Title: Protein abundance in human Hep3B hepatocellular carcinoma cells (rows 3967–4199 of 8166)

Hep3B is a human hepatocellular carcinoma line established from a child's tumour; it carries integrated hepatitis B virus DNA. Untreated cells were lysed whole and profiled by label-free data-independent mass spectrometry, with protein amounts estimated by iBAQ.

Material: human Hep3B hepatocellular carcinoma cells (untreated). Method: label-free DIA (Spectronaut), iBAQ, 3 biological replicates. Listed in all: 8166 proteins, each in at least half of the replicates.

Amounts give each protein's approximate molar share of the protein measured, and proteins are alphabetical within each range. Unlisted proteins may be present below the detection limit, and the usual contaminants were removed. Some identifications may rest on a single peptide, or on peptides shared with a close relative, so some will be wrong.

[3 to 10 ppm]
  ABLIM1
  ACSF3
  AGL
  AGPAT3
  AGRN
  AIRIM
  ALDH3B1
  AMFR
  AMT
  ANKS1A
  APPL1
  ARHGEF10L
  ASCC1
  ASCC3
  ATAD2
  ATL1
  ATP11A
  ATP2C1
  ATP5IF1
  AVEN
  BCS1L
  BICC1
  BICD2
  BLOC1S2
  BMS1
  BOLA3
  C1orf50
  C5orf22
  CAAP1
  CASTOR2
  CBL
  CCDC137
  CCDC167
  CCDC51
  CCDC97
  CD276
  CDKN2AIP
  CEBPZ
  CEP41
  CHAF1A
  CHKB
  CIB1
  CLASP2
  CLCC1
  CORO1A
  COX11
  CPT1A
  CRYBG1
  CTDSPL2
  DCAF8
  DIDO1
  DNAJB2
  DNAJB4
  DNAJC13
  DSN1
  DTNBP1
  DVL2
  DVL3
  ECE1
  EFL1
  ELF1
  EML2
  ENPP1
  EPB41L3
  EPS15
  ERBIN
  ESF1
  EXOC8
  EXOG
  F8A1
  FAM114A2
  FAM169A
  FBXO11
  FILIP1L
  FKBP15
  FZD5
  GEM
  GEMIN5
  GGA1
  GTF3C1
  GTPBP8
  HOOK1
  HPGD
  ICA1
  IDH3G
  ITPRID2
  IVNS1ABP
  KDM8
  KHK
  LAMA5
  LDAH
  LHPP
  LRRC20
  LTV1
  LUM
  LYN
  MAP7D3
  MAX
  MED11
  MED17
  MED4
  METTL9
  MFN2
  MFSD10
  Mgu
  MIA3
  MICAL1
  MICAL3
  MKRN2
  MNAT1
  MPHOSPH8
  MRM1
  MRPL35
  MRPS10
  MRPS24
  MTR
  MYORG
  NADK
  NCS1
  NDE1
  NDUFA7
  NDUFB7
  NFATC2IP
  NFIC
  NHSL3
  NKIRAS2
  NMNAT1
  NOL11
  NOP9
  NOPCHAP1
  ONECUT1
  ORC5
  PAAF1
  PARL
  PELO
  PEX5
  PFKFB2
  PFKM
  PI4K2A
  PIK3C2A
  PIK3C3
  PLCB1
  PLEKHA7
  PNPLA6
  POLR1B
  POLR1F
  POLR3K
  PPFIBP2
  PPOX
  PPP1R21
  PPP3R1
  PPP4R3A
  PRPF39
  PYGO2
  QRICH1
  RAB4B
  RAC3
  RAD51AP1
  RASSF7
  RBIS
  RBM12B
  RBM19
  RBM6
  RCOR3
  RDH14
  RFK
  RFT1
  RHPN2
  RIF1
  RNF113A
  RRAGB
  RSRC1
  RXRA
  SAC3D1
  SAMHD1
  SARDH
  SDE2
  SGF29
  SIPA1
  SLC12A7
  SLC17A5
  SLC27A3
  SLC33A1
  SLC35E1
  SLC38A2
  SLC43A3
  SLC5A6
  SMG8
  SMYD2
  SNX33
  SNX9
  SPTBN2
  STEEP1
  STK38
  STX10
  STX6
  SUZ12
  SVBP
  SYS1
  TBC1D5
  TBPL1
  TCEAL4
  THTPA
  TIMM21
  TMEM14C
  TMEM192
  TMEM41A
  TMX4
  TOR4A
  TRIM24
  TRIM47
  TRPT1
  TTC5
  TTI2
  TTK
  UBAP1
  UBR5
  UPF2
  URI1
  USE1
  UXT
  VAMP5
  VMA22
  VPS11
  VWA8
  WDR4
  XXYLT1
  YIPF3
  YTHDC2
  ZBTB10
  ZC3H18
  ZNF579
  ZNF787